Signal peptide peptidase-like 2A (Sppl2a) in Mus musculus

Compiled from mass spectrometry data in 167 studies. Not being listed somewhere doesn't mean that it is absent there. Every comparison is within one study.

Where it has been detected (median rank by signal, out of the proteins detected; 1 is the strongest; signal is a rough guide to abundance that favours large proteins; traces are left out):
mast cells  rank 830 of 6600 (1 study)
urine  rank 390 of 640 (1 study)
liver-recruited macrophages  rank 1300 of 4600 (1 study)
pancreatic cancer cells  rank 1700 of 7100 (1 study)
tenocytes  rank 1700 of 6200 (1 study)
lymph node fibroblastic reticular cells  rank 1200 of 2800 (1 study)
cortical thymic epithelial cells  rank 1300 of 2900 (1 study)
Hoxb8-derived macrophages  rank 1800 of 5100 (2 studies, 900 to 2700)
cultured microglia  rank 2100 of 7000 (1 study)
C2C12 cells  rank 2200 of 7200 (1 study)
spinal cord macrophages  rank 2400 of 8400 (1 study)
colon epithelium (Mus musculus with Citrobacter rodentium)  rank 2200 of 6300 (1 study)
tendon  rank 1700 of 3600 (1 study)
colon epithelial cells  rank 2100 of 5800 (4 studies, 1900 to 3700)
bone marrow-derived dendritic cells (Mus musculus with Murine coronavirus)  rank 1400 of 2600 (1 study)
round spermatids  rank 2000 of 5200 (1 study)
bone marrow-derived dendritic cells  rank 1400 of 2600 (1 study)
bone marrow-derived macrophages  rank 2300 of 6100 (9 studies, middle half 1900 to 2500)
bone marrow-derived macrophages (Mus musculus with Mycobacterium avium)  rank 1400 of 2100 (1 study)
colon  rank 2700 of 7500 (5 studies, 2100 to 4000)
intestinal epithelial cells  rank 2700 of 7300 (1 study)
gonadal white adipocytes  rank 2900 of 7600 (1 study)
blood basophils  rank 2000 of 3700 (1 study)
Y1 cells  rank 1900 of 3400 (1 study)
activated splenocytes  rank 2400 of 5000 (1 study)
small intestine  rank 2800 of 6900 (1 study)
lung  rank 3300 of 9100 (3 studies, 2000 to 4200)
J774A.1 cells  rank 2700 of 5900 (1 study)
peritoneal macrophages  rank 2900 of 6800 (1 study)
kidney glomerulus  rank 3300 of 8800 (1 study)
cecum  rank 2300 of 4200 (1 study)
thymus  rank 3200 of 7900 (2 studies, 2300 to 4100)
preosteoclasts  rank 2700 of 5600 (1 study)
γδT17 cells  rank 2900 of 6100 (1 study)
microglia  rank 3200 of 7400 (3 studies, 1100 to 3700)
primary myoblasts  rank 2600 of 5000 (2 studies, 2600 to 2700)
hematopoietic progenitor cells  rank 3000 of 6600 (1 study)
hepatocytes  rank 2800 of 5300 (2 studies, 2400 to 3100)
Th17 cells  rank 3000 of 6000 (1 study)
reprogrammed hepatocytes  rank 2400 of 3800 (1 study)
fibroblasts  rank 3500 of 7900 (1 study)
splenic red pulp macrophages  rank 3200 of 6400 (1 study)
B cells  rank 3500 of 7500 (1 study)
kidney  rank 3500 of 7700 (4 studies, 3200 to 4700)
brown adipose tissue  rank 3600 of 7900 (1 study)
pericytes  rank 2900 of 5000 (1 study)
naive CD4+ T cells  rank 2500 of 3800 (1 study)
immortalized bone marrow-derived macrophages  rank 3100 of 5700 (2 studies, 2600 to 3600)
cancer-associated fibroblasts  rank 3000 of 5500 (1 study)
jejunum  rank 3600 of 7600 (2 studies, 2500 to 4700)
small intestine epithelium  rank 2900 of 4900 (1 study)
Hoxb8 progenitor cells  rank 2900 of 4800 (1 study)
spleen  rank 3700 of 7800 (4 studies, 2200 to 4800)
skin fibroblasts  rank 3100 of 5400 (1 study)
natural killer cells  rank 2900 of 4600 (2 studies)
NIH-3T3 cells  rank 3600 of 6800 (1 study)
CD4+ T cells  rank 3700 of 7100 (3 studies, 3200 to 4800)
astrocytes  rank 3600 of 6800 (2 studies, 3400 to 3700)
small cell lung cancer cells  rank 3300 of 5700 (1 study)
liver  rank 3400 of 5900 (21 studies, middle half 2700 to 4000)
muscle stem cells  rank 3300 of 5900 (2 studies, 2900 to 3800)
MutuDC cells  rank 3500 of 6400 (1 study)
T cells  rank 3500 of 6100 (3 studies, 2700 to 4700)
Hepa 1-6 cells  rank 3500 of 6100 (2 studies, 1800 to 5200)
ML-1 cells  rank 3700 of 7000 (1 study)
podocytes  rank 3900 of 7400 (1 study)
cytotoxic T cells  rank 3500 of 6000 (1 study)
thoracic aorta  rank 4100 of 7900 (1 study)
IMG microglial cells  rank 4100 of 7700 (2 studies, 3300 to 4800)
MIN6 cells  rank 4200 of 8300 (1 study)
RAW264.7 cells  rank 3500 of 5500 (2 studies, 3400 to 3700)
BV-2 cells  rank 4000 of 7100 (2 studies, 3000 to 5000)
intestine  rank 4200 of 7600 (3 studies, 1300 to 5500)
embryonic fibroblasts  rank 3900 of 6500 (12 studies, middle half 2700 to 4300)
liver sinusoidal endothelial cells  rank 4000 of 6500 (1 study)
CD8+ T cells  rank 4300 of 7400 (4 studies, 3400 to 5300)
MH22a cells  rank 4000 of 6300 (1 study)
Th2 cells  rank 4400 of 7200 (1 study)
visceral adipose tissue  rank 4800 of 8700 (1 study)
diaphragm  rank 4000 of 6100 (1 study)
B16 cells  rank 3900 of 5600 (1 study)
cardiac outflow tract  rank 4100 of 6200 (1 study)
lymph node T cells  rank 4400 of 7000 (1 study)
ovary  rank 4700 of 7900 (1 study)
subcutaneous adipose tissue  rank 5000 of 8700 (1 study)
brain  rank 4700 of 7400 (2 studies, 2600 to 6800)
hippocampal neurons  rank 4900 of 8000 (1 study)
large intestine  rank 4700 of 7300 (1 study)
pancreas  rank 4800 of 7400 (2 studies, 4500 to 5100)
anterior presomitic mesoderm  rank 5100 of 7800 (1 study)
hepatoma cells  rank 5600 of 8600 (1 study)
testis  rank 6500 of 9500 (2 studies, 5800 to 7300)

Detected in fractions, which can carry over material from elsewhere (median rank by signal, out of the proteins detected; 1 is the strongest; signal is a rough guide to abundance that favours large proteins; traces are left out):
embryonic fibroblasts, cell surface  rank 89 of 570 (1 study)
RAW264.7 cells, phagosomes  rank 380 of 2800 (1 study)
bone marrow, membranes  rank 2100 of 8500 (1 study)

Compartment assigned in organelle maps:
plasma membrane (UniProt gives late endosome membrane and lysosome)  cortical neurons, primary neurons

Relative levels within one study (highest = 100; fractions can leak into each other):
cultured microglia 100, BV-2 cells 8, microglia 5
kidney 100, liver 63, brain 41
fractions of 4T1 cells: motile vesicles 100, 2800 g pellet 28, small extracellular vesicles 13, large extracellular vesicles 9, down to blebbisomes 8

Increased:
primary B cells from mouse lymph nodes, activated in culture | LPS + IL-4 stimulation vs naive | 4.7x (n=3)
primary B cells from mouse lymph nodes | activated vs naive | 1.6x (n=3)
CD19+ B cells sorted from lymph nodes of adult C57BL/6 mice | LPS and IL-4 (24 h) vs naive | 2.3x (n=3)
B cells purified from lymph nodes of adult C57BL/6 mice | anti-CD40 (40 h) vs naive | 3.8x (n=3)
B cells purified from lymph nodes of adult C57BL/6 mice | anti-CD40 + IL-4 (40 h) vs naive | 3x (n=3)
B cells purified from lymph nodes of adult C57BL/6 mice | anti-IgM (40 h) vs naive | 3.9x (n=3)
B cells purified from lymph nodes of adult C57BL/6 mice | anti-IgM + anti-CD40 (40 h) vs naive | 3.3x (n=3); this study has 2 more such comparisons
cytoplasmic fraction of bone marrow cells from INR leukemic mice co-cultured with bone marrow endothelial cells | Compound 27 Elovl1 inhibitor (5 days) vs vehicle | 1.7x (n=3)
bone marrow-derived macrophages from mice | LPS (48 h) vs untreated, wild type | 1.7x (n=3)
primary CD4+ T cells from mice transduced with a Foxk1 vector vs primary CD4+ T cells from mice transduced with an empty vector | FOXK1 overexpression vs empty vector, both activated with CD3/CD28 for 48 h | 1.5x (n=4)
EpCAM+ colonic epithelial cells sorted from distal colon of C57BL/6 mice | wild-type C. rodentium-attached cells (6 dpi) vs uninfected | 2.3x (n=3)
EpCAM+ colonic epithelial cells sorted from distal colon of C57BL/6 mice | CRM12 C. rodentium-attached cells (6 dpi) vs uninfected | 2x (n=3)
distal colon of mice | treated vs untreated | 2.1x (n=8)
mouse embryonic fibroblasts and early iPSC colonies during reprogramming with Yamanaka factors | CYLD-deficient vs wild-type, day 3 of reprogramming | 1.8x (n=3)
mouse embryonic fibroblasts and early iPSC colonies during reprogramming with Yamanaka factors | CYLD-deficient vs wild-type, day 4 of reprogramming | 1.7x (n=3)
immortalized adult-derived mouse microglial (IMG) cells | LPS (24 h) vs untreated, in wild type cells | 2.1x (n=3)
intestinal epithelial cells isolated from the colon of mice | wild-type Citrobacter rodentium infection vs uninfected | 1.6x (n=2)
kidney of adult male C57BL/6 mice | sepsis-associated acute kidney injury vs sepsis without kidney injury, both 24 h after LPS | 1.6x (n=6)
cytoplasmic fraction of livers from 3-month-old C57BL/6 mice | hepatocyte-specific Atg7 knockout vs control | 3x
cytoplasmic fraction of livers from 3-month-old C57BL/6 mice | hepatocyte Atg7 knockout with p62 S351A vs control | 3.6x
macrophages differentiated in culture from mouse Hoxb8 progenitors with M-CSF | LPS (100 ng/ml, 24 h) vs untrained | 2.1x (n=4)
macrophages differentiated in culture from mouse Hoxb8 progenitors with M-CSF | poly(I:C) (10 µg/ml, 24 h) vs untrained | 2.1x (n=4)
acutely isolated (CD11b MACS) microglia from mice | Cln3Δex7/8 homozygous vs control, at 3 months of age | 1.5x (n=5)
acutely isolated (CD11b MACS) microglia from mice | Cln3Δex7/8 homozygous vs control, at 12 months of age | 1.6x (n=4)
mouse NIH-3T3 fibroblasts | valinomycin vs vehicle | quantified only in Valinomycin (n=3)
pancreatic islets of female mice | beta-cell Vps41 knockout vs floxed control | 2.8x (n=3)
mouse RAW264.7 macrophage cell line | IFN-γ and LPS (24 h) vs untreated | 3.2x (n=3, technical repeats)
phagosomes isolated from RAW264.7 mouse macrophages | IFN-γ activation vs resting | 1.8x (n=3)
right ventricle of mice | Pkp2 conditional knockout vs control | 1.7x (n=5)

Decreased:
splenic CD23+ B cells from mice, purified and stimulated in vitro | TLR9 ligand added vs none, in wild-type B cells stimulated with anti-IgM and anti-CD40 | 1.3x (n=4)
splenic CD23+ B cells from mice, purified and stimulated in vitro | TLR9 ligand added vs none, in Rock1 knockout B cells stimulated with anti-IgM and anti-CD40 | 1.3x (n=4)
mouse MBEC4 brain microvascular endothelial cells | low arginine vs normal arginine medium, both with GCN2iB | 1.5x (n=3)
RAW264.7-Dox-Cas9 mouse macrophage cells with Cas9 induced by doxycycline | LPS vs untreated, in ROSA control knockout cells | 2x (n=3)

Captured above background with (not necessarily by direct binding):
anti-HA pull-downs from immortalized mouse embryonic fibroblasts | LysoTag lysosome IP vs mock IP, wild-type VPS35 | 18x (n=6)
anti-HA pull-downs from immortalized mouse embryonic fibroblasts | LysoTag lysosome IP vs mock IP, VPS35 D620N | 16x (n=6)
anti-HA pull-downs from homozygous VPS35 D620N knock-in mouse embryonic fibroblasts | LysoTag lysosome IP vs mock IP | 7.2x (n=6)
acyl-biotin exchange pull-downs from immortalized mouse bone marrow-derived macrophages | hydroxylamine-treated vs no-hydroxylamine control, LPS-stimulated cells | quantified only in LPS HA+ (n=3)
anti-HA lysosome immunoprecipitates from mouse Neuro-2a neuroblastoma cells | TMEM192-3xHA anti-HA LysoIP vs untagged background, cells without human APOE | 27x (n=3)
anti-HA lysosome immunoprecipitates from mouse Neuro-2a neuroblastoma cells | TMEM192-3xHA anti-HA LysoIP vs untagged background, cells expressing human APOE4 | 26x (n=3)

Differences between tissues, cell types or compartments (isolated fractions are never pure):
extracellular vesicles from mouse 4T1 breast cancer cells | MoVes vs small EVs | 8.7x higher (n=3)
extracellular vesicles from mouse 4T1 breast cancer cells | MoVes vs large EVs | 9.3x higher (n=3)
Mus musculus | kidney vs brain | 2.4x higher (n=2)
Mus musculus T-cell blasts | TIS vs parental cell lysate | quantified only in CD4 TIS (n=3)
Mus musculus T-cell blasts | exosomes vs parental cell lysate | quantified only in CD4 exosomes (n=3)